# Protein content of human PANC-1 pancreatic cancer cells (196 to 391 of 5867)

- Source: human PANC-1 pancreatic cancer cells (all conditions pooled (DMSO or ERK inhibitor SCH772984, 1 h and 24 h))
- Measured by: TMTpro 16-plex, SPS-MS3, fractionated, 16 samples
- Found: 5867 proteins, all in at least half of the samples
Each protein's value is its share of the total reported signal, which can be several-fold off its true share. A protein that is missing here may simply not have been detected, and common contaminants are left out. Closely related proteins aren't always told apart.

rank,symbol,abundance (ppm)
196,EIF3M,760
197,DDAH1,750
198,XPO1,740
199,RPL23,740
200,HNRNPA0,740
201,SUPT5H,730
202,HSPE1,730
203,PRDX3,730
204,DLAT,720
205,RPN1,720
206,PFKP,720
207,PSMD1,720
208,CARS1,710
209,RPL10A,710
210,MYH10,710
211,HDLBP,710
212,RAB7A,700
213,COPG1,700
214,DPYSL5,700
215,NPEPPS,690
216,PTBP1,690
217,HNRNPH1,680
218,CAPN2,680
219,LMNB1,670
220,RNH1,670
221,IGF2R,670
222,SQOR,670
223,RPS9,660
224,RPL5,660
225,NUMA1,660
226,FSCN1,660
227,RPS4X,660
228,CYCS,660
229,MARS1,660
230,RBMX,660
231,EHD1,660
232,MYO1C,660
233,VDAC2,650
234,IPO5,650
235,ASNS,650
236,CSE1L,650
237,MATR3,650
238,SND1,650
239,MDH1,650
240,CTTN,650
241,RPN2,650
242,RPSA/RPSA2,650
243,GPI,640
244,ATP2A2,640
245,RPL13,640
246,SF3B2,630
247,RPL24,630
248,UBA5,630
249,PSMD4,630
250,PLS3,630
251,FHL2,630
252,FKBP4,630
253,PA2G4,630
254,RNF213,630
255,WDR1,630
256,TUFM,620
257,RPS20,620
258,CAPZA1,620
259,RRM2,620
260,MAP1B,620
261,OLA1,620
262,PDCD6IP,620
263,STMN1,620
264,YARS1,610
265,ARF1,610
266,PSMC3,610
267,EIF3B,610
268,ATP5F1A,600
269,ESD,600
270,SEPTIN9,600
271,EIF3C/EIF3CL,600
272,PSMC4,600
273,PARK7,600
274,PSMA6,590
275,MIF,590
276,EPB41L2,590
277,RPL12,590
278,NONO,590
279,TALDO1,580
280,RPL18A,580
281,DST,570
282,ACLY,570
283,YWHAQ,570
284,PCNA,570
285,CAD,570
286,GSPT1,570
287,NSUN2,560
288,RPS13,560
289,POLR1A,560
290,C1QBP,560
291,HNRNPAB,560
292,RPS3A,560
293,DPYSL2,560
294,PARP1,560
295,GANAB,560
296,TKT,550
297,ACAT1,550
298,SF3B1,550
299,ECH1,550
300,KIF5B,550
301,HNRNPF,540
302,PDCD11,540
303,PSMD11,540
304,PGD,540
305,VPS35,540
306,RPS6,540
307,TP53BP1,540
308,AKT2,540
309,EIF3L,540
310,HNRNPDL,540
311,GOLGB1,530
312,PTPN12,530
313,SEPTIN2,530
314,DCTN2,530
315,GFM1,530
316,PAK2,530
317,PDLIM1,520
318,RPL7A,520
319,RPL23A,520
320,MCM3,510
321,ITGB1,510
322,CTPS1,510
323,HMGA1,510
324,DDX3X/DDX3Y,510
325,CTNND1,510
326,HNRNPA1/HNRNPA1L3,510
327,CALU,510
328,RPS8,510
329,IDH1,510
330,RPL11,510
331,IARS1,510
332,DDX17,510
333,FLII,510
334,PLIN3,500
335,CKAP4,500
336,AIFM1,500
337,SYNCRIP,500
338,UBE2M,500
339,EFTUD2,500
340,GSTM3,500
341,GTF2I,490
342,DNAJB1,490
343,GOT1,490
344,BAG3,480
345,ACO2,480
346,THRAP3,480
347,PRRC2C,480
348,EIF5B,480
349,OGDH,470
350,HDGF,470
351,BLVRA,470
352,MTREX,470
353,CBX1,470
354,IGF2BP3,470
355,TMSB4X,470
356,ANLN,470
357,PXN,470
358,MYO6,460
359,DDX1,460
360,COPB2,460
361,PSMA7,460
362,MAGOHB,460
363,TCOF1,460
364,RUVBL2,460
365,SRSF3,460
366,LARS1,460
367,PFDN5,460
368,PPP1CA,460
369,RPL30,460
370,SLK,460
371,SRP68,460
372,HEATR1,450
373,USP5,450
374,DKC1,450
375,GLUD1/GLUD2,450
376,PTGES3,450
377,GMPS,450
378,G3BP1,450
379,UGP2,440
380,HSPB1,440
381,RPS21,440
382,FBL,440
383,ECHS1,440
384,VARS1,440
385,EIF6,440
386,H1-5,440
387,SF3A1,440
388,KHSRP,440
389,NOP56,440
390,DNAJC8,440
391,DDX5,440